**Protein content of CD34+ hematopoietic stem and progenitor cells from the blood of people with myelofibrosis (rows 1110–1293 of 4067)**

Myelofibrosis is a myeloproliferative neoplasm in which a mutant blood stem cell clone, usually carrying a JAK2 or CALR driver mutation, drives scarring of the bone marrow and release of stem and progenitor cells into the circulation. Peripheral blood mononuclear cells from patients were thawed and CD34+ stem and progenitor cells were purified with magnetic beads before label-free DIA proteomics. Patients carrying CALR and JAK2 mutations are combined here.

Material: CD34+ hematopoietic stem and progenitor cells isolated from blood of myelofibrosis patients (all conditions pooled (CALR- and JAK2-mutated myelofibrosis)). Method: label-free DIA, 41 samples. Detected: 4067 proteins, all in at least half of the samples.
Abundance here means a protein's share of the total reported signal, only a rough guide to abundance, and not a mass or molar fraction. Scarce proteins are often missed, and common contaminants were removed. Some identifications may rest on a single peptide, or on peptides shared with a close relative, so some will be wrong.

| rank | gene | protein id | description | amount (%) |
| --- | --- | --- | --- | --- |
| 1110 | GMPS | P49915 | GMP synthase [glutamine-hydrolyzing] | 0.02 |
| 1111 | MARCKSL1 | P49006 | MARCKS-related protein | 0.02 |
| 1112 | DCK | P27707 | Deoxycytidine kinase | 0.02 |
| 1113 | PBDC1 | Q9BVG4 | Protein PBDC1 | 0.02 |
| 1114 | TIPRL | O75663 | TIP41-like protein | 0.02 |
| 1115 | STXBP2 | Q15833 | Syntaxin-binding protein 2 | 0.02 |
| 1116 | CLINT1 | Q14677 | Clathrin interactor 1 | 0.02 |
| 1117 | RPLP0P6 | Q8NHW5 | Putative ribosomal protein uL10-like | 0.02 |
| 1118 | STK4 | Q13043 | Serine/threonine-protein kinase 4 | 0.02 |
| 1119 | RPL30 | P62888 | Large ribosomal subunit protein eL30 | 0.02 |
| 1120 | DNAJC8 | O75937 | DnaJ homolog subfamily C member 8 | 0.02 |
| 1121 | PGRMC1 | O00264 | Membrane-associated progesterone receptor component 1 | 0.02 |
| 1122 | PSMB8 | P28062 | Proteasome subunit beta type-8 | 0.02 |
| 1123 | HDGFL2 | Q7Z4V5 | Hepatoma-derived growth factor-related protein 2 | 0.02 |
| 1124 | AIP | O00170 | AH receptor-interacting protein | 0.02 |
| 1125 | RBM17 | Q96I25 | Splicing factor 45 | 0.02 |
| 1126 | HINT1 | P49773 | Adenosine 5'-monophosphoramidase HINT1 | 0.02 |
| 1127 | RDH11 | Q8TC12 | Retinol dehydrogenase 11 | 0.02 |
| 1128 | LONP1 | P36776 | Lon protease homolog, mitochondrial | 0.02 |
| 1129 | TXNRD1 | Q16881 | Thioredoxin reductase 1, cytoplasmic | 0.02 |
| 1130 | THADA | Q6YHU6 | tRNA (32-2'-O)-methyltransferase regulator THADA | 0.02 |
| 1131 | LAMTOR3 | Q9UHA4 | Ragulator complex protein LAMTOR3 | 0.02 |
| 1132 | MYO1G | B0I1T2 | Unconventional myosin-Ig | 0.019 |
| 1133 | ALDH16A1 | Q8IZ83 | Aldehyde dehydrogenase family 16 member A1 | 0.019 |
| 1134 | ADGB | Q8N7X0 | Androglobin | 0.019 |
| 1135 | DENR | O43583 | Density-regulated protein | 0.019 |
| 1136 | PNN | Q9H307 | Pinin | 0.019 |
| 1137 | SEPTIN11 | Q9NVA2 | Septin-11 | 0.019 |
| 1138 | EVL | Q9UI08 | Ena/VASP-like protein | 0.019 |
| 1139 | CLIC4 | Q9Y696 | Chloride intracellular channel protein 4 | 0.019 |
| 1140 | DDX6 | P26196 | Probable ATP-dependent RNA helicase DDX6 | 0.019 |
| 1141 | PSMC4 | P43686 | 26S proteasome regulatory subunit 6B | 0.019 |
| 1142 | NUP62 | P37198 | Nuclear pore glycoprotein p62 | 0.019 |
| 1143 | ECPAS | Q5VYK3 | Proteasome adapter and scaffold protein ECM29 | 0.019 |
| 1144 | SYK | P43405 | Tyrosine-protein kinase SYK | 0.019 |
| 1145 | DNAJA2 | O60884 | DnaJ homolog subfamily A member 2 | 0.019 |
| 1146 | ARHGAP45 | Q92619 | Rho GTPase-activating protein 45 | 0.019 |
| 1147 | CRBN | Q96SW2 | Protein cereblon | 0.019 |
| 1148 | HAGH | Q16775 | Hydroxyacylglutathione hydrolase, mitochondrial | 0.019 |
| 1149 | STAT1 | P42224 | Signal transducer and activator of transcription 1-alpha/beta | 0.019 |
| 1150 | USP7 | Q93009 | Ubiquitin carboxyl-terminal hydrolase 7 | 0.019 |
| 1151 | MSH2 | P43246 | DNA mismatch repair protein Msh2 | 0.019 |
| 1152 | CHMP6 | Q96FZ7 | Charged multivesicular body protein 6 | 0.019 |
| 1153 | ACAT2 | Q9BWD1 | Acetyl-CoA acetyltransferase, cytosolic | 0.019 |
| 1154 | SEC24C | P53992 | Protein transport protein Sec24C | 0.019 |
| 1155 | ENOPH1 | Q9UHY7 | Enolase-phosphatase E1 | 0.019 |
| 1156 | PRPF40A | O75400 | Pre-mRNA-processing factor 40 homolog A | 0.019 |
| 1157 | PPIL1 | Q9Y3C6 | Peptidyl-prolyl cis-trans isomerase-like 1 | 0.019 |
| 1158 | TWF2 | Q6IBS0 | Twinfilin-2 | 0.019 |
| 1159 | DKC1 | O60832 | H/ACA ribonucleoprotein complex subunit DKC1 | 0.019 |
| 1160 | AIF1 | P55008 | Allograft inflammatory factor 1 | 0.019 |
| 1161 | ADSS2 | P30520 | Adenylosuccinate synthetase isozyme 2 | 0.019 |
| 1162 | SAFB2 | Q14151 | Scaffold attachment factor B2 | 0.019 |
| 1163 | SH3GLB1 | Q9Y371 | Endophilin-B1 | 0.019 |
| 1164 | HMGB3 | O15347 | High mobility group protein B3 | 0.019 |
| 1165 | TRA2B | P62995 | Transformer-2 protein homolog beta | 0.019 |
| 1166 | UBA7 | P41226 | Ubiquitin-like modifier-activating enzyme 7 | 0.019 |
| 1167 | DNM1L | O00429 | Dynamin-1-like protein | 0.019 |
| 1168 | NDUFB5 | O43674 | NADH dehydrogenase [ubiquinone] 1 beta subcomplex subunit 5, mitochondrial | 0.019 |
| 1169 | POLR2C | P19387 | DNA-directed RNA polymerase II subunit RPB3 | 0.019 |
| 1170 | TPP1 | O14773 | Tripeptidyl-peptidase 1 | 0.019 |
| 1171 | SMARCB1 | Q12824 | SWI/SNF-related matrix-associated actin-dependent regulator of chromatin subfamily B member 1 | 0.019 |
| 1172 | SUMO3 | P55854 | Small ubiquitin-related modifier 3 | 0.019 |
| 1173 | DYNC1I2 | Q13409 | Cytoplasmic dynein 1 intermediate chain 2 | 0.019 |
| 1174 | SCRN1 | Q12765 | Secernin-1 | 0.019 |
| 1175 | HEMGN | Q9BXL5 | Hemogen | 0.019 |
| 1176 | MBOAT7 | Q96N66 | Membrane-bound acylglycerophosphatidylinositol O-acyltransferase MBOAT7 | 0.019 |
| 1177 | TOMM40 | O96008 | Mitochondrial import receptor subunit TOM40 homolog | 0.019 |
| 1178 | PGAM5 | Q96HS1 | Serine/threonine-protein phosphatase PGAM5, mitochondrial | 0.019 |
| 1179 | MVP | Q14764 | Major vault protein | 0.019 |
| 1180 | PDE5A | O76074 | cGMP-specific 3',5'-cyclic phosphodiesterase | 0.019 |
| 1181 | PFDN2 | Q9UHV9 | Prefoldin subunit 2 | 0.019 |
| 1182 | PPIL3 | Q9H2H8 | Peptidyl-prolyl cis-trans isomerase-like 3 | 0.019 |
| 1183 | CTSB | P07858 | Cathepsin B | 0.019 |
| 1184 | RFC2 | P35250 | Replication factor C subunit 2 | 0.019 |
| 1185 | FMNL1 | O95466 | Formin-like protein 1 | 0.019 |
| 1186 | PPP1R9B | Q96SB3 | Neurabin-2 | 0.018 |
| 1187 | TMEM123 | Q8N131 | Porimin | 0.018 |
| 1188 | REEP5 | Q00765 | Receptor expression-enhancing protein 5 | 0.018 |
| 1189 | GLA | P06280 | Alpha-galactosidase A | 0.018 |
| 1190 | TPD52 | P55327 | Tumor protein D52 | 0.018 |
| 1191 | EIF2AK2 | P19525 | Interferon-induced, double-stranded RNA-activated protein kinase | 0.018 |
| 1192 | SIN3A | Q96ST3 | Paired amphipathic helix protein Sin3a | 0.018 |
| 1193 | TM9SF2 | Q99805 | Transmembrane 9 superfamily member 2 | 0.018 |
| 1194 | RPL14 | P50914 | Large ribosomal subunit protein eL14 | 0.018 |
| 1195 | OSBP | P22059 | Oxysterol-binding protein 1 | 0.018 |
| 1196 | DUSP3 | P51452 | Dual specificity protein phosphatase 3 | 0.018 |
| 1197 | PPM1A | P35813 | Protein phosphatase 1A | 0.018 |
| 1198 | FKBP4 | Q02790 | Peptidyl-prolyl cis-trans isomerase FKBP4 | 0.018 |
| 1199 | GAA | P10253 | Lysosomal alpha-glucosidase | 0.018 |
| 1200 | FUS | P35637 | RNA-binding protein FUS | 0.018 |
| 1201 | PTPRJ | Q12913 | Receptor-type tyrosine-protein phosphatase eta | 0.018 |
| 1202 | HNRNPH1 | P31943 | Heterogeneous nuclear ribonucleoprotein H | 0.018 |
| 1203 | ALDH18A1 | P54886 | Delta-1-pyrroline-5-carboxylate synthase | 0.018 |
| 1204 | SPCS2 | Q15005 | Signal peptidase complex subunit 2 | 0.018 |
| 1205 | MKI67 | P46013 | Proliferation marker protein Ki-67 | 0.018 |
| 1206 | PPID | Q08752 | Peptidyl-prolyl cis-trans isomerase D | 0.018 |
| 1207 | KPNA6 | O60684 | Importin subunit alpha-7 | 0.018 |
| 1208 | NDUFS4 | O43181 | NADH dehydrogenase [ubiquinone] iron-sulfur protein 4, mitochondrial | 0.018 |
| 1209 | PLCG2 | P16885 | 1-phosphatidylinositol 4,5-bisphosphate phosphodiesterase gamma-2 | 0.018 |
| 1210 | COPZ1 | P61923 | Coatomer subunit zeta-1 | 0.018 |
| 1211 | NCSTN | Q92542 | Nicastrin | 0.018 |
| 1212 | SELPLG | Q14242 | P-selectin glycoprotein ligand 1 | 0.018 |
| 1213 | EHD3 | Q9NZN3 | EH domain-containing protein 3 | 0.018 |
| 1214 | SRRM2 | Q9UQ35 | Serine/arginine repetitive matrix protein 2 | 0.018 |
| 1215 | APOE | P02649 | Apolipoprotein E | 0.018 |
| 1216 | TOMM22 | Q9NS69 | Mitochondrial import receptor subunit TOM22 homolog | 0.018 |
| 1217 | CUTA | O60888 | Protein CutA | 0.018 |
| 1218 | ATAD3A | Q9NVI7 | ATPase family AAA domain-containing protein 3A | 0.018 |
| 1219 | ERLIN2 | O94905 | Erlin-2 | 0.018 |
| 1220 | VAPB | O95292 | Vesicle-associated membrane protein-associated protein B/C | 0.018 |
| 1221 | AP2A1 | O95782 | AP-2 complex subunit alpha-1 | 0.018 |
| 1222 | EHD1 | Q9H4M9 | EH domain-containing protein 1 | 0.018 |
| 1223 | RDX | P35241 | Radixin | 0.018 |
| 1224 | ABCE1 | P61221 | ATP-binding cassette sub-family E member 1 | 0.018 |
| 1225 | PSMA7 | O14818 | Proteasome subunit alpha type-7 | 0.018 |
| 1226 | OGA | O60502 | Protein O-GlcNAcase | 0.018 |
| 1227 | DIABLO | Q9NR28 | Diablo IAP-binding mitochondrial protein | 0.018 |
| 1228 | ELANE | P08246 | Neutrophil elastase | 0.018 |
| 1229 | STMN1 | P16949 | Stathmin | 0.018 |
| 1230 | NDUFAB1 | O14561 | Acyl carrier protein, mitochondrial | 0.018 |
| 1231 | SYNGR1 | O43759 | Synaptogyrin-1 | 0.018 |
| 1232 | IST1 | P53990 | IST1 homolog | 0.018 |
| 1233 | CKAP4 | Q07065 | Cytoskeleton-associated protein 4 | 0.018 |
| 1234 | RNPEP | Q9H4A4 | Aminopeptidase B | 0.018 |
| 1235 | PPA1 | Q15181 | Inorganic pyrophosphatase | 0.018 |
| 1236 | H3C15 | Q71DI3 | Histone H3.2 | 0.018 |
| 1237 | ADD3 | Q9UEY8 | Gamma-adducin | 0.018 |
| 1238 | SON | P18583 | Protein SON | 0.018 |
| 1239 | SAP18 | O00422 | Histone deacetylase complex subunit SAP18 | 0.018 |
| 1240 | EIF4G1 | Q04637 | Eukaryotic translation initiation factor 4 gamma 1 | 0.018 |
| 1241 | XRN2 | Q9H0D6 | 5'-3' exoribonuclease 2 | 0.018 |
| 1242 | SKAP2 | O75563 | Src kinase-associated phosphoprotein 2 | 0.018 |
| 1243 | KCNAB2 | Q13303 | Voltage-gated potassium channel subunit beta-2 | 0.017 |
| 1244 | EIF3D | O15371 | Eukaryotic translation initiation factor 3 subunit D | 0.017 |
| 1245 | CD82 | P27701 | CD82 antigen | 0.017 |
| 1246 | TXNDC12 | O95881 | Thioredoxin domain-containing protein 12 | 0.017 |
| 1247 | LSM2 | Q9Y333 | U6 snRNA-associated Sm-like protein LSm2 | 0.017 |
| 1248 | UBAP2L | Q14157 | Ubiquitin-associated protein 2-like | 0.017 |
| 1249 | PRPSAP2 | O60256 | Phosphoribosyl pyrophosphate synthase-associated protein 2 | 0.017 |
| 1250 | RAB11B | Q15907 | Ras-related protein Rab-11B | 0.017 |
| 1251 | DCTPP1 | Q9H773 | dCTP pyrophosphatase 1 | 0.017 |
| 1252 | MESD | Q14696 | LRP chaperone MESD | 0.017 |
| 1253 | PEF1 | Q9UBV8 | Peflin | 0.017 |
| 1254 | LGALS1 | P09382 | Galectin-1 | 0.017 |
| 1255 | TUBB4B | P68371 | Tubulin beta-4B chain | 0.017 |
| 1256 | APOO | Q9BUR5 | MICOS complex subunit MIC26 | 0.017 |
| 1257 | PARVG | Q9HBI0 | Gamma-parvin | 0.017 |
| 1258 | SPTA1 | P02549 | Spectrin alpha chain, erythrocytic 1 | 0.017 |
| 1259 | STING1 | Q86WV6 | Stimulator of interferon genes protein | 0.017 |
| 1260 | SREK1 | Q8WXA9 | Splicing regulatory glutamine/lysine-rich protein 1 | 0.017 |
| 1261 | CPVL | Q9H3G5 | Probable serine carboxypeptidase CPVL | 0.017 |
| 1262 | UFL1 | O94874 | E3 UFM1-protein ligase 1 | 0.017 |
| 1263 | DDX42 | Q86XP3 | ATP-dependent RNA helicase DDX42 | 0.017 |
| 1264 | CASP3 | P42574 | Caspase-3 | 0.017 |
| 1265 | ZC3HAV1 | Q7Z2W4 | Zinc finger CCCH-type antiviral protein 1 | 0.017 |
| 1266 | NCF4 | Q15080 | Neutrophil cytosol factor 4 | 0.017 |
| 1267 | GFM1 | Q96RP9 | Elongation factor G, mitochondrial | 0.017 |
| 1268 | RAB32 | Q13637 | Ras-related protein Rab-32 | 0.017 |
| 1269 | TRMT10C | Q7L0Y3 | tRNA methyltransferase 10 homolog C | 0.017 |
| 1270 | DEF6 | Q9H4E7 | Differentially expressed in FDCP 6 homolog | 0.017 |
| 1271 | DPY30 | Q9C005 | Protein dpy-30 homolog | 0.017 |
| 1272 | RHOA | P61586 | Transforming protein RhoA | 0.017 |
| 1273 | TFG | Q92734 | Protein TFG | 0.017 |
| 1274 | TAP1 | Q03518 | Antigen peptide transporter 1 | 0.017 |
| 1275 | UFD1 | Q92890 | Ubiquitin recognition factor in ER-associated degradation protein 1 | 0.017 |
| 1276 | GGH | Q92820 | Gamma-glutamyl hydrolase | 0.017 |
| 1277 | LRRC59 | Q96AG4 | Leucine-rich repeat-containing protein 59 | 0.017 |
| 1278 | DNAJA1 | P31689 | DnaJ homolog subfamily A member 1 | 0.017 |
| 1279 | USP39 | Q53GS9 | Ubiquitin carboxyl-terminal hydrolase 39 | 0.017 |
| 1280 | USP10 | Q14694 | Ubiquitin carboxyl-terminal hydrolase 10 | 0.017 |
| 1281 | TCERG1 | O14776 | Transcription elongation regulator 1 | 0.017 |
| 1282 | PLG | P00747 | Plasminogen | 0.017 |
| 1283 | PPP1R12A | O14974 | Protein phosphatase 1 regulatory subunit 12A | 0.017 |
| 1284 | NENF | Q9UMX5 | Neudesin | 0.017 |
| 1285 | ARPC5L | Q9BPX5 | Actin-related protein 2/3 complex subunit 5-like protein | 0.017 |
| 1286 | WDR61 | WDR61 |  | 0.017 |
| 1287 | GUSB | P08236 | Beta-glucuronidase | 0.017 |
| 1288 | S100A10 | P60903 | Protein S100-A10 | 0.017 |
| 1289 | PFKM | P08237 | ATP-dependent 6-phosphofructokinase, muscle type | 0.017 |
| 1290 | EPS15 | P42566 | Epidermal growth factor receptor substrate 15 | 0.017 |
| 1291 | PPP5C | P53041 | Serine/threonine-protein phosphatase 5 | 0.017 |
| 1292 | BASP1 | P80723 | Brain acid soluble protein 1 | 0.017 |
| 1293 | PSIP1 | O75475 | PC4 and SFRS1-interacting protein | 0.017 |